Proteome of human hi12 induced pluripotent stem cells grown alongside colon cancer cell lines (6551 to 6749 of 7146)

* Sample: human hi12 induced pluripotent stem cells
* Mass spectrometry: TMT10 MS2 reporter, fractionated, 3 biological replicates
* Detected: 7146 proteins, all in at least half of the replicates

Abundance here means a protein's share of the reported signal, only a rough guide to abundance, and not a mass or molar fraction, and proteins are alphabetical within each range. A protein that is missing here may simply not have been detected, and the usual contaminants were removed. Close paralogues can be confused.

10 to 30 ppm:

* ABHD14B
* ASB1
* PCDHGC3
* TMEM165
* TNFAIP2
* TOP3A
* TRAPPC6A
* TSPAN3

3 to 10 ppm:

* ABL2
* ACYP2
* ADGRA3
* AK5
* ANXA9
* AP4E1
* APH1A
* ARHGAP32/ARHGAP33
* ARPP19
* ATF6
* ATP2B3
* ATP6AP1
* ATP8B1
* BAHD1
* BCLAF3
* BLOC1S4
* BNIP2
* BORA
* CAPS
* CASP8AP2
* CCDC82
* CCNL1
* CCNL2
* CD58
* CDCA4
* CENPB
* CHCHD4
* CHMP6
* CLK1
* CLK3
* CLN6
* CLTCL1
* CNNM4
* CNTLN
* CNTNAP1
* COA4
* COX17
* CTBS
* CTSK
* CYB561
* DCBLD1
* DIP2C
* DPP4
* DPP8
* DTWD2
* EBAG9
* ECSIT
* EI24
* EIF3CL
* ELOVL1
* ELP6
* ENPP4
* ENTPD6
* EPG5
* EPHA4
* ERCC6
* ERG28
* ESRRA
* ETV3
* FAM162A
* FAM177A1
* FBXW2
* FHIP2B
* FOSB
* FUT11
* GALNT10
* GEN1
* GFOD2
* GMPPB
* GNAI1
* GORAB
* GPR108
* HDDC3
* HMGXB3
* HOXA13/HOXC13
* IFT172
* IFT70A
* KBTBD11
* KBTBD7
* KCT2
* KCTD15
* KIAA1586
* KLHL11
* KLHL21
* KLHL42
* KSR1
* LENG9
* LGALSL
* LIAT1
* MALSU1
* MAPDA
* MARCHF5
* MARK1
* METTL21A
* MGAT2
* Mgu
* MICOS10
* MLLT3
* MLPH
* MTARC2
* MTCL3
* MTG2
* MTSS2
* MVB12A
* NAA38
* NAXD
* NFIA
* NFKBIB
* OCC1
* OGFOD2
* OXSM
* PABIR1
* PARD6G
* PDSS2
* PGK2
* PHC3
* PLEKHB2
* POLK
* POLL
* PON2
* PPFIBP2
* PROCR
* PTEN
* RAB29
* RBL1
* RFFL
* RNF145
* RNF149
* RNF150/RNF130
* RNF168
* RPS6KB1
* RPS6KB2
* S100A9
* SAMD12
* SCFD2
* SEC22A
* SEMG1/SEMG2
* SEZ6L2
* SFXN3
* SIDT2
* SLC1A1
* SMIM26
* SNAPC5
* SNX16
* SPATA33
* STK17A
* STXBP5
* SULF2
* SUPT3H
* SYPL1
* TAB3
* TBC1D10A
* TBC1D30
* TDRP
* TFDP1
* TMBIM1
* TMCO6
* TMEM231
* TMEM33
* TMEM59
* TMEM65
* TMEM70
* TOM1L1
* TOM1L2
* TOMM6
* TRIM3
* TRIM44
* TRIML2
* TRO
* TRPM4
* TSPAN31
* TSPAN9
* TSTD1
* TTPAL
* TUSC3
* TXN2
* TYSND1
* UBP1
* USP20
* VGF
* VMA21
* VMP1
* VRTN
* YIF1B
* ZDBF2
* ZFP37
* ZFYVE9
* ZNF174
* ZNF511
* ZNF808
* ZNHIT1